**Nuclear lipids of RAW 264.7 mouse macrophages after Kdo2-lipid A versus vehicle**

RAW 264.7 mouse macrophage-like cells were treated for 24 h with vehicle or Kdo2-lipid A (KLA), a defined lipopolysaccharide component that activates macrophages through Toll-like receptor 4. Nuclei were isolated and their lipids were measured. The nuclear envelope is continuous with the endoplasmic reticulum.

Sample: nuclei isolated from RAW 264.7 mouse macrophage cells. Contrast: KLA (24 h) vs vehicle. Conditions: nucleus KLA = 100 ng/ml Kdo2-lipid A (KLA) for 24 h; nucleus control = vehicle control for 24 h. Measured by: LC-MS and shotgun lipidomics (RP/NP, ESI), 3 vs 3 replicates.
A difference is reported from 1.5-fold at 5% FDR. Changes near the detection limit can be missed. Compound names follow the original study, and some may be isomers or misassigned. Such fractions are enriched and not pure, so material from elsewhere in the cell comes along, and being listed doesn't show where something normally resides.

Of 193 compounds compared, 1 was higher and none lower in “nucleus KLA” than in “nucleus control”.

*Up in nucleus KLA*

| compound | fold |
| --- | --- |
| Lanosterol | 52× |

The standout change is lanosterol, the first sterol formed in cholesterol biosynthesis. This points to a build-up of early sterol intermediates after activation.